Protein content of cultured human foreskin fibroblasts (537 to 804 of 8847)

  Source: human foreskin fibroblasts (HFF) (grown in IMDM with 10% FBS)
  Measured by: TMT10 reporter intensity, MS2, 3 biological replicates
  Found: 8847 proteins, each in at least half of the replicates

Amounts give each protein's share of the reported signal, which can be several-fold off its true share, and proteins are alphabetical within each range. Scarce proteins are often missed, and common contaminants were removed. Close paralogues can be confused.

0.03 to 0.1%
  AASS
  ABCF1
  ACIN1
  ACO1
  ACO2
  AIMP1
  AKAP9
  AKR1B1
  ALDH18A1
  ALDH9A1
  ANLN
  ANXA11
  APPL2
  ARFGAP3
  ARHGEF2
  ARPC5
  ASNS
  ATAD3B
  ATXN2L
  BASP1
  BAZ1B
  BCAP31
  BCLAF1
  CAMK2D
  CAPRIN1
  CD109
  CEMIP
  CENPF
  CFL2
  COTL1
  CPNE3
  CRYAB
  CSRP1
  CYB5R3
  DBNL
  DCTN2
  DDX17
  DDX19A
  DLST
  DNM1L
  DNM2
  EDC4
  EFTUD2
  EHD1
  EIF2A
  EIF2S1
  EIF2S3/EIF2S3B
  EIF3I
  EIF3L
  FARSB
  FBLN2
  FH
  FHL2
  FUBP1
  FUBP3
  FXR1
  G3BP1
  GALNT2
  GBA1
  GCC2
  GMPS
  GSPT1
  HADHB
  HDGF
  HEATR1
  HEXB
  HK2
  HNRNPC
  HNRNPUL1
  IARS2
  IDH1
  IGF2BP1
  INF2
  IPO7
  ITGAV
  KIAA1217
  LUZP1
  MAT2A
  MCM3
  MCM5
  MCM6
  MDH1
  MICAL1
  MSH6
  MTDH
  MTREX
  MYDGF
  NARS1
  NDUFS1
  NNMT
  NOP56
  NSUN2
  NUCB2
  NUP205
  NUP93
  OXCT1
  P3H1
  PACSIN2
  PFAS
  PFKL
  PGD
  PGM1
  PHGDH
  PHLDB1
  PLAA
  PLOD1
  PSMA6
  PTPN1
  RAB3GAP1
  RAB3GAP2
  RAB7A
  RAN
  RAP1GDS1
  RHOA
  RIF1
  RPL10
  RPL21
  RPLP0/RPLP0P6
  RPS10
  RPS11
  RPS16
  RPS18
  RPS8
  RRM1
  RUVBL2
  SAFB
  SARS1
  SEC13
  SEC23IP
  SEC24C
  SEPTIN2
  SERPINB6
  SF3A1
  SH3GL1
  SH3KBP1
  SMARCA4
  SMARCC1
  SON
  SQOR
  SRRT
  STAU1
  STRAP
  SYNE1
  TJP2
  TMOD3
  TNPO1
  TWF1
  TWF2
  TXNDC5
  UBTF
  UCHL1
  UFL1
  UTP20
  VDAC2
  VPS13C
  VPS35
  WARS1
  XPO1
  YWHAH
  ZC3HAV1

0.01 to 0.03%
  ABCE1
  ACTR1A
  ANKFY1
  ANKRD17
  AP2B1
  ARFGEF1
  ARHGDIA
  ATRX
  CACYBP
  CAVIN3
  CLIP2
  CNDP2
  COPS4
  CTSB
  CTSD
  CUL1
  CUL2
  CUL4A
  DHX15
  DHX29
  DYNC1I2
  EEF1B2
  EIF2S2
  EIF3E
  ENAH
  ERLIN2
  ETFB
  GOT2
  HARS1
  HM13
  HTATSF1
  IFI16
  IGF2BP2
  IPO9
  IQGAP2
  ITPR3
  KANK2
  LETM1
  LONP1
  LPP
  LTN1
  MAP2K3
  MARS1
  MCM2
  MON2
  MSH2
  MTHFD1L
  NCAPD2
  NEXN
  NHERF1
  NOLC1
  NOP2
  NUP153
  NUP214
  OGDH
  OPA1
  PAICS
  PDAP1
  PDHA1
  PEDS1-UBE2V1
  PITPNB
  PNPT1
  POLR2B
  PRKAR1A
  PRMT1
  PRPF6
  PSAT1
  PSIP1
  PSMA1
  PSMC6
  RAB14
  RBMX
  RCN1
  RCN3
  RFTN1
  RPL17
  RPL23A
  RPL24
  RPL9
  RPS6
  RPSA
  RRP12
  SACS
  SART3
  SCARB2
  SCFD1
  SCP2
  SEC22B
  SEC24D
  SHMT2
  SLC16A3
  SLC25A24
  SLC3A2
  SNX1
  SRSF1
  SWAP70
  TFG
  TGM2
  TMPO
  TNS3
  TRIOBP
  TRIP12
  USP14
  USP15
  VAT1
  WASHC5
  WDR44
  ZNF638